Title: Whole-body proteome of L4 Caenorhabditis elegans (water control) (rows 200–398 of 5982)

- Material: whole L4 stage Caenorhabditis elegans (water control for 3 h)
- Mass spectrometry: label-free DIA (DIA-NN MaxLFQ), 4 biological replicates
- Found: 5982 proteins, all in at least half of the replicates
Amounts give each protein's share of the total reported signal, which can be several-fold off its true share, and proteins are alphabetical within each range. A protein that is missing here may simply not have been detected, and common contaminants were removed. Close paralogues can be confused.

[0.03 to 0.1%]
gene_or_accession,protein_name
aars-2,"Alanine--tRNA ligase, cytoplasmic"
acdh-10,"Probable medium-chain specific acyl-CoA dehydrogenase 10, mitochondrial"
aco-1,Cytoplasmic aconitate hydratase
adss-1,Adenylosuccinate synthetase
aldo-1,Fructose-bisphosphate aldolase 1
alh-9,Putative aldehyde dehydrogenase family 7 member A1 homolog
asp-6,Aspartic protease 6
C02B10.1,"Isovaleryl-CoA dehydrogenase, mitochondrial"
C05C10.3,"Probable succinyl-CoA:3-ketoacid coenzyme A transferase, mitochondrial"
C07D8.6,Aldo_ket_red domain-containing protein
C08F11.8,UDP-glucuronosyltransferase
C14F11.1,Aspartate aminotransferase
C30F8.2,V-type proton ATPase subunit
C31C9.2,
C34C12.8,"GrpE protein homolog, mitochondrial"
C34E7.4,
C35B1.5,Thioredoxin domain-containing protein
C39F7.4,
C44E4.4,
C45B2.2,
C47E12.5c,UBA_e1_C domain-containing protein
C50F2.6a,Peptidylprolyl isomerase
C53A5.1,
C53D5.6,Importin N-terminal domain-containing protein
cct-1,T-complex protein 1 subunit alpha
cct-2,T-complex protein 1 subunit beta
cct-3,T-complex protein 1 subunit gamma
cct-4,T-complex protein 1 subunit delta
cct-5,T-complex protein 1 subunit epsilon
cct-6,T-complex protein 1 subunit zeta
cct-8,T-complex protein 1 subunit theta
cdc-48.1,Transitional endoplasmic reticulum ATPase homolog 1
cdc-48.2,Transitional endoplasmic reticulum ATPase homolog 2
chc-1,Probable clathrin heavy chain 1
cif-1,COP9/Signalosome and eIF3 complex-shared subunit 1
clu-1,Clustered mitochondria protein homolog
cyn-3,Peptidyl-prolyl cis-trans isomerase 3
D2096.8,
daf-41,Co-chaperone protein daf-41
dars-1,"Aspartate--tRNA ligase, cytoplasmic"
dkc-1,Putative H/ACA ribonucleoprotein complex subunit 4
dlat-1,"Dihydrolipoyllysine-residue acetyltransferase component of pyruvate dehydrogenase complex, mitochondrial"
dld-1,"Dihydrolipoyl dehydrogenase, mitochondrial"
E01G4.6,
egl-45,Eukaryotic translation initiation factor 3 subunit A
eif-3.C,Eukaryotic translation initiation factor 3 subunit C
eif-3.D,Eukaryotic translation initiation factor 3 subunit D
eif-3.I,Eukaryotic translation initiation factor 3 subunit I
eif-6,Eukaryotic translation initiation factor 6
elo-1,Long chain fatty acid elongase 1
F01G4.2a,
F09B12.3,Putative phospholipase B-like 2
F09F7.4a,"3-hydroxyisobutyryl-CoA hydrolase, mitochondrial"
F12F6.6,
F15E11.1,
F22A3.6a,Lysozyme
F23C8.5a,Electron transfer flavoprotein subunit beta
F25H5.3c,Pyruvate kinase
F26E4.8a,Tubulin alpha chain
F29C4.2,COX6C domain-containing protein
F31D4.3,Peptidylprolyl isomerase
F32H2.5,Carrier domain-containing protein
F33A8.3,CSD domain-containing protein
F35C5.6,
F36H1.1a,Peptidylprolyl isomerase
F37C4.5,Protein F37C4.5
F42G8.12,"Cytochrome b-c1 complex subunit Rieske, mitochondrial"
F43E2.5,Peptide-methionine (S)-S-oxide reductase
F44E5.1,
F46E10.9,Thioredoxin domain-containing protein
F49C12.11,Translation machinery-associated protein 7 homolog
F49H12.5,
F52E4.1a,
F53A2.7,
F53A3.3a,
F54A3.5,MICOS complex subunit Mic10
F54D8.3a,Aldedh domain-containing protein
F56D12.5,HABP4_PAI-RBP1 domain-containing protein
F57H12.1,ADP-ribosylation factor
fah-1,Fumarylacetoacetase
glp-4,Valine--tRNA ligase
gmpr-1,GMP reductase
gpx-2,Glutathione peroxidase 2
gta-1,"Probable 4-aminobutyrate aminotransferase, mitochondrial"
gtbp-1,Ras GTPase-activating protein-binding protein gtbp-1
H06H21.3,Eukaryotic translation initiation factor 4C
hel-1,Spliceosome RNA helicase DDX39B homolog
hphd-1,"Hydroxyacid-oxoacid transhydrogenase, mitochondrial"
hsp-110,Heat shock protein 110
hsp-4,Endoplasmic reticulum chaperone BiP homolog
icd-1,Transcription factor BTF3 homolog
icl-1,Bifunctional glyoxylate cycle protein
idha-1,"Probable isocitrate dehydrogenase [NAD] subunit alpha, mitochondrial"
ifb-2,Intermediate filament protein ifb-2
ifc-2,Intermediate filament protein ifc-2
iff-2,Eukaryotic translation initiation factor 5A-2
K07A3.1a,Fructose-bisphosphatase
K08D12.3a,CCHC-type domain-containing protein
K08E3.5a,UTP--glucose-1-phosphate uridylyltransferase
kat-1,"Acetyl-CoA acetyltransferase homolog, mitochondrial"
ketn-1,Kettin homolog
lap-2,Putative aminopeptidase W07G4.4
lbp-2,Fatty acid-binding protein homolog 2
ldp-1,Lipid droplet localized protein
let-2,Collagen alpha-2(IV) chain
let-754,Adenylate kinase
let-767,Very-long-chain 3-oxooacyl-coA reductase let-767
lmn-1,Lamin-1
M02D8.1,Ig-like domain-containing protein
M03A8.1,SCP2 domain-containing protein
M110.4a,MIF4G domain-containing protein
mel-32,Serine hydroxymethyltransferase
mua-6,Intermediate filament protein ifa-2
myo-1,Myosin-1
myo-2,Myosin-2
myo-3,Myosin-3
nduv-2,"Probable NADH dehydrogenase [ubiquinone] flavoprotein 2, mitochondrial"
oatr-1,"Probable ornithine aminotransferase, mitochondrial"
ogdh-1,"2-oxoglutarate dehydrogenase, mitochondrial"
ola-1,Obg-like ATPase 1
ostb-1,Dolichyl-diphosphooligosaccharide--protein glycosyltransferase 48 kDa subunit
pas-1,Proteasome subunit alpha type-6
pas-7,Proteasome subunit alpha type-3
pbs-6,Proteasome subunit beta type-1
pcca-1,"Propionyl-CoA carboxylase alpha chain, mitochondrial"
pdha-1,"Probable pyruvate dehydrogenase E1 component subunit alpha, mitochondrial"
pdhb-1,"Pyruvate dehydrogenase E1 component subunit beta, mitochondrial"
pdi-6,Protein disulfide-isomerase A6 homolog
pgk-1,Probable phosphoglycerate kinase
phb-1,Mitochondrial prohibitin complex protein 1
plp-1,Transcriptional activator plp-1
pyc-1,Pyruvate carboxylase 1
pyp-1,Inorganic pyrophosphatase 1
R04F11.2,"ATP synthase subunit e, mitochondrial"
R102.2,DUF4440 domain-containing protein
R10E11.2,V-type proton ATPase 16 kDa proteolipid subunit c 3
R11H6.1,M20_dimer domain-containing protein
rab-11.1,Ras-related protein rab-11.1
ran-1,GTP-binding nuclear protein ran-1
rpl-11.1,Large ribosomal subunit protein uL5A
rpl-15,Large ribosomal subunit protein eL15
rpl-37A,Large ribosomal subunit protein eL43
rps-27,Small ribosomal subunit protein eS27
rps-27A,Ubiquitin-like protein 1-ribosomal protein eS31 fusion protein
rpt-2,Probable 26S proteasome regulatory subunit 4
rpt-6,26S proteasome regulatory subunit 8
sams-3,Probable S-adenosylmethionine synthase 3
sars-1,"Probable serine--tRNA ligase, cytoplasmic"
sdha-1,"Succinate dehydrogenase [ubiquinone] flavoprotein subunit, mitochondrial"
smo-1,Small ubiquitin-related modifier
sod-1,Superoxide dismutase [Cu-Zn]
sqv-6,Xylosyltransferase sqv-6
sucl-1,"Succinate--CoA ligase [ADP/GDP-forming] subunit alpha, mitochondrial"
T02G5.9b,Lysine--tRNA ligase
T02H6.11,Cytochrome b-c1 complex subunit 7
T08B2.7a,
T08H10.1,Aldo_ket_red domain-containing protein
T10B5.5a,T-complex protein 1 subunit eta
T12D8.8,STI1 domain-containing protein
T20H4.3a,Proline--tRNA ligase
T22F3.3a,"Alpha-1,4 glucan phosphorylase"
T27E9.7,
T28D6.2,Tubulin alpha chain
tbb-2,Tubulin beta-2 chain
ttr-16,Transthyretin-like protein 16
unc-60,"Actin-depolymerizing factor 2, isoform c"
vha-10,Probable V-type proton ATPase subunit G
vha-11,V-type proton ATPase subunit C
vha-14,V-type proton ATPase subunit D
vha-15,Probable V-type proton ATPase subunit H 2
vha-19,V-type proton ATPase subunit S1
VW06B3R.1a,
W01B11.3,Nop domain-containing protein
W01D2.1,Ribosomal protein L37
W02F12.5,"Dihydrolipoyllysine-residue succinyltransferase component of 2-oxoglutarate dehydrogenase complex, mitochondrial"
W06A7.3f,Reticulon-like protein
W09C5.8,Cytochrome c oxidase subunit 4
W10C8.5,Arginine kinase
Y105E8B.5,Hypoxanthine phosphoribosyltransferase
Y106G6H.2,Polyadenylate-binding protein
Y24D9A.8a,Transaldolase
Y37E3.10a,Eukaryotic translation initiation factor 2 subunit 1
Y38F2AR.2,Translocon-associated protein subunit gamma
Y38F2AR.9,Protein transport protein Sec61 subunit beta
Y39G10AR.8,Protein-synthesizing GTPase
Y39G8B.1a,Aldo_ket_red domain-containing protein
Y40B10A.1b,FABP domain-containing protein
Y41E3.2,Col_cuticle_N domain-containing protein
Y45G12B.1,"NADH-ubiquinone oxidoreductase 75 kDa subunit, mitochondrial"
Y47G6A.15,
Y48B6A.14,HMG box domain-containing protein
Y53G8AL.2,NmrA domain-containing protein
Y57A10A.23,Thioredoxin domain-containing protein
Y57G11C.15a,Plug_translocon domain-containing protein
Y71F9AL.9,
ZC101.2j,Basement membrane proteoglycan
ZC155.1,Annexin
ZK1248.16,Galectin
ZK809.3,NADH dehydrogenase [ubiquinone] 1 beta subcomplex subunit 6